== Ig kappa chain V-II region 26-10 (P01631) in Mus musculus ==

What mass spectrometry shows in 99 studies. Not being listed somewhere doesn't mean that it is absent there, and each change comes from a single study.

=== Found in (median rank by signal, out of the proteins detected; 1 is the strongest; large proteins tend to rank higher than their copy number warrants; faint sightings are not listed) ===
ascites | #58 of 1500 (2 studies, 28 to 89)
cecal contents (microbial community with Mus musculus) | #160 of 1800 (1 study)
blood plasma | #84 of 470 (14 studies, middle half 75 to 100)
feces | #130 of 990 (1 study)
bloodstream-form parasites (Trypanosoma brucei brucei with Mus musculus) | #310 of 5300 (1 study)
blood plasma (Mus musculus with Candida albicans) | #120 of 450 (1 study)
blood serum | #100 of 350 (5 studies, 99 to 240)
urine | #250 of 1300 (2 studies, 69 to 440)
tear fluid | #300 of 1300 (2 studies, 190 to 400)
subcutaneous adipose tissue | #730 of 6200 (2 studies, 450 to 1000)
bronchoalveolar lavage fluid | #410 of 1900 (2 studies, 62 to 750)
visceral adipose tissue | #790 of 6300 (2 studies, 690 to 880)
feces (microbial community with Mus musculus) | #460 of 750 (1 study)
adult worm (Schistosoma mansoni with Mus musculus) | #620 of 1300 (1 study)
kidney glomerulus | #1800 of 8800 (1 study)
jejunum | #1300 of 4500 (2 studies, 160 to 2500)
epididymal white adipose tissue | #1300 of 4400 (3 studies, 950 to 2200)
sublingual gland | #1300 of 3900 (1 study)
colon epithelial cells | #1300 of 3900 (2 studies, 910 to 1800)
saliva | #1200 of 2700 (1 study)
colon | #1400 of 3700 (6 studies, 600 to 1500)
submandibular gland | #1500 of 3900 (1 study)
B cells | #2000 of 6000 (1 study)
spleen | #1700 of 4400 (4 studies, 840 to 3500)
subcutaneous white adipose tissue | #2300 of 6900 (2 studies, 1300 to 3300)
glomerulus | #2200 of 6200 (4 studies, 900 to 3900)
cecum | #1800 of 4200 (1 study)
brown adipose tissue | #2300 of 6000 (5 studies, 1800 to 2700)
small intestine | #2500 of 6900 (1 study)
heart left ventricle | #2100 of 4700 (2 studies, 1800 to 2400)
spleen B cells | #2400 of 5900 (2 studies, 2300 to 2600)
lung tumor | #2200 of 4400 (1 study)
liver | #2600 of 5700 (19 studies, middle half 1600 to 3000)
muscle | #2100 of 3500 (1 study)
right ventricle | #2500 of 4800 (2 studies, 2300 to 2700)
left ventricle | #2600 of 4800 (3 studies, 2400 to 3600)
cardiac outflow tract | #3000 of 6200 (1 study)
activated B cells | #3400 of 7800 (2 studies, 3000 to 3800)
kidney | #2800 of 5100 (8 studies, middle half 2300 to 3500)
testis | #4100 of 7200 (1 study)
brain | #5100 of 7500 (3 studies, 4200 to 7200)

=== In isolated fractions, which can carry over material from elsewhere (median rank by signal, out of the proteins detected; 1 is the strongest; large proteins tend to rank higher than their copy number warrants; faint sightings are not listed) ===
blood serum, extracellular vesicles (Mus musculus with Leishmania infantum) | #29 of 280 (1 study)
blood plasma, extracellular vesicles | #82 of 1200 (2 studies, 43 to 120)

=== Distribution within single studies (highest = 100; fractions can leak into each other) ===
liver 100, kidney 97, brain 18

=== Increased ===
TLR9 ligand added vs none, in wild-type B cells stimulated with anti-IgM and anti-CD40 — splenic CD23+ B cells from mice, purified and stimulated in vitro — 2.4-fold (n=4)
TLR9 ligand added vs none, in Rock1 knockout B cells stimulated with anti-IgM and anti-CD40 — splenic CD23+ B cells from mice, purified and stimulated in vitro — 2.5-fold (n=4)
malaria-associated ARDS at 9 days post-infection vs uninfected control — serum of adult male DBA/2 mice — 2.2-fold (n=4)
malaria-associated ARDS at 7 days post-infection vs uninfected control — TCA/acetone-precipitated serum of adult male DBA/2 mice — 2.3-fold (n=4)
malaria-associated ARDS at 9 days post-infection vs uninfected control — TCA/acetone-precipitated serum of adult male DBA/2 mice — 3.3-fold (n=4)
DSS colitis day 80 vs healthy — decellularized extracellular matrix of colon from mice — 3.3-fold (n=5)
added Akkermansia muciniphila vs Bacteroides caecimuris alone, in control mice — feces of gnotobiotic mice colonized with Bacteroides caecimuris — 7.5-fold (n=6)
added Akkermansia muciniphila vs Bacteroides caecimuris alone, in Hsp60-deleted mice — feces of gnotobiotic mice colonized with Bacteroides caecimuris — 12-fold (n=6)
nephrin immunization vs PBS control — isolated glomeruli from kidneys of mice — 2.3-fold (n=6)
bleomycin (21 days) vs PBS, in wild type — lung of adult C57BL/6J mice — 2.9-fold (n=3)
imiquimod with vehicle gel vs vehicle gel only — back skin of adult mice — 3.3-fold (n=6)
fluvastatin pre-treatment vs none, both LPS + IL-4 in cholesterol-free medium — splenic B cells from adult C57BL/6J mice — 1.6-fold (n=4)
aged vs young, in males — tear fluid of C57BL/6 mice — 6.4-fold (n=11)
proximal tubule megalin deletion vs Cre-negative control, before cardiac arrest and CPR — 24 h urine collections from adult LRP2(fl/fl);apoE-Cre mice — 6.3-fold (n=2)

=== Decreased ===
anti-IgM (40 h) vs naive — B cells purified from lymph nodes of adult C57BL/6 mice — 1.9-fold (n=3)
anti-IgM + anti-CD40 (40 h) vs naive — B cells purified from lymph nodes of adult C57BL/6 mice — 2.7-fold (n=3)
anti-IgM + anti-CD40 + IL-4 (40 h) vs naive — B cells purified from lymph nodes of adult C57BL/6 mice — 2.8-fold (n=3)
anti-IgM + IL-4 (40 h) vs naive — B cells purified from lymph nodes of adult C57BL/6 mice — 2.4-fold (n=3)
3 Gy X-ray vs 0 Gy, 1 day after irradiation — serum of mice — 1.5-fold (n=4)
HPRT1 DsiRNA lipid nanoparticles vs no lipid nanoparticles, LDLR knockout — liver of mice — 6.4-fold (n=3)
high-fat diet vs normal chow diet — liver of mice — 2.1-fold (n=8)
Adh5 knockout vs wild type, both bleomycin-treated — lung of adult C57BL/6J mice — 1.9-fold (n=3)
24 h 2D culture of primary hepatocytes vs whole liver — primary hepatocytes isolated from liver of adult male C57BL/6NTac mice and 2D-cultured vs liver of adult male C57BL/6NTac mice — quantified only in Liver (n=8)

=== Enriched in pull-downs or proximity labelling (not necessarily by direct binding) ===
anti-beta-catenin pull-down vs IgG control pull-down, in wild-type cells — BCR-ABL1 transformed mouse pre-B leukemia cells expressing Ikzf1 and Ikzf3 (non-targeting control CRISPR), anti-beta-catenin pull-downs vs BCR-ABL1 transformed mouse pre-B leukemia cells expressing Ikzf1 and Ikzf3 (non-targeting control CRISPR), anti-IgG control pull-downs — quantified only in WT beta-catenin IP (n=3)
anti-ESRRB IP vs control antibody IP, asynchronous cells — control-antibody and anti-ESRRB chromatin immunoprecipitates from crosslinked mouse E14 embryonic stem cells — 5.4-fold (n=3)

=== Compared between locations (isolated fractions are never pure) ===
kidney vs brain — Mus musculus — 5.2-fold higher (n=2)
liver vs brain — Mus musculus — 5.5-fold higher (n=2)